## Homo sapiens CD3G T-cell surface glycoprotein CD3 gamma chain [P09693]

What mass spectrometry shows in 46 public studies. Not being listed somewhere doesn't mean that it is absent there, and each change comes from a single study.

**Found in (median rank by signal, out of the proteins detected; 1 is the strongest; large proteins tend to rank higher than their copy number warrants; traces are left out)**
  naive T cells | no. 1300 of 5400 (1 study)
  CD4+ CAR-T cells | no. 1400 of 5100 (1 study)
  T cells | no. 1200 of 3700 (7 studies, 850 to 2800)
  CD4+ T cells | no. 1900 of 7700 (2 studies, 1700 to 2100)
  memory T cells | no. 1600 of 5500 (1 study)
  CD4+CCR6+ T cells | no. 1500 of 5000 (1 study)
  CD8+ T cell clones | no. 1200 of 2800 (1 study)
  peripheral blood mononuclear cells | no. 1800 of 6100 (4 studies, 1400 to 2700)
  activated CD4+ T cells | no. 1400 of 3400 (1 study)
  thymus | no. 1300 of 3100 (1 study)
  umbilical cord blood | no. 1100 of 2200 (1 study)
  CD8+ CAR-T cells | no. 2000 of 6400 (1 study)
  SUP-T1 cells | no. 1300 of 2700 (2 studies, 1100 to 1500)
  Jurkat cells | no. 2100 of 6500 (10 studies, middle half 1400 to 2600)
  T-ALL cells | no. 2300 of 7500 (1 study)
  MOLT-4 cells | no. 2100 of 5600 (2 studies, 1700 to 2400)
  MOLT-16 cells | no. 1600 of 3400 (1 study)
  CD8+ T cells | no. 1400 of 2500 (2 studies, 840 to 2000)
  regulatory T cells | no. 1600 of 3100 (1 study)
  conventional CD4+ T cells | no. 1700 of 3000 (1 study)
  induced regulatory T cells | no. 1800 of 3500 (1 study)
  ALL-SIL cells | no. 1800 of 3300 (1 study)
  P12-ICHIKAWA cells | no. 1800 of 3300 (1 study)
  HPB-ALL cells | no. 1800 of 3200 (1 study)
  LOUCY cells | no. 2000 of 3600 (1 study)
  KARPAS-45 cells | no. 2000 of 3400 (1 study)
  CCRF-CEM cells | no. 2000 of 3600 (1 study)
  CD3+ T cells | no. 2100 of 3100 (1 study)
  PEER cells | no. 2300 of 3400 (1 study)
  jejunal enterocytes | no. 3600 of 6200 (1 study)
  lymphoma cell lines | no. 5300 of 9100 (1 study)
  colorectal tumor | no. 6700 of 10000 (1 study)

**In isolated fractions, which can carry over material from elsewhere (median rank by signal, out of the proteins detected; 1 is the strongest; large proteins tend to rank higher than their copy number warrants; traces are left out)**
  CD4+ T cells, cell surface | no. 92 of 420 (1 study)
  regulatory T cells, extracellular vesicles | no. 150 of 840 (1 study)
  CD4+ T cells, extracellular vesicles | no. 200 of 1000 (1 study)
  Jurkat cells, extracellular vesicles | no. 680 of 4100 (2 studies, 570 to 780)

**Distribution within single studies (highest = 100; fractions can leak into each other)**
  COG-LL-317 cells 100, MOLT-16 cells 100, DND-41 cells 92, PF-382 cells 91, down to COG-LL-394h cells 12
  Jurkat cells 100

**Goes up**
  7 days storage vs immediate processing, citrate tube [large extracellular vesicles isolated from blood plasma of healthy adults]: quantified only in Citrate 7 d (n=3)
  TWS119 (7 µmol/L) vs DMSO [chronically stimulated human primary CD8+ T cells expanded in culture]: 1.7-fold (n=3)

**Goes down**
  chronic vs acute stimulation at day 6 [in vitro stimulated primary human T cells]: 5-fold (n=3)
  chronic vs acute stimulation at day 8 [in vitro stimulated primary human T cells]: 6.2-fold (n=3)

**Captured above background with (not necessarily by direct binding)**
  anti-phospho-STAT3 (Y705) pull-down vs IgG control pull-down, scrambled siRNA [pull-downs from human primary CD4+ T cells differentiated in culture into Th17 cells]: 8.9-fold (n=4)

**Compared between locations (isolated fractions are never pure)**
  membrane/organelle fraction vs cytosol, resting cells [Homo sapiens CD4+ T cells]: 3.8-fold higher (n=3)
  CD8+ T cells vs B cells [Homo sapiens]: quantified only in CD8 T cells (n=4)
  100,000 g pellet vs 10,000 g pellet [extracellular vesicles from conditioned medium of human Jurkat cells]: 2.4-fold higher (n=3)
  monocytes vs CD8+ T cells [Homo sapiens]: quantified only in CD8 T cells (n=4)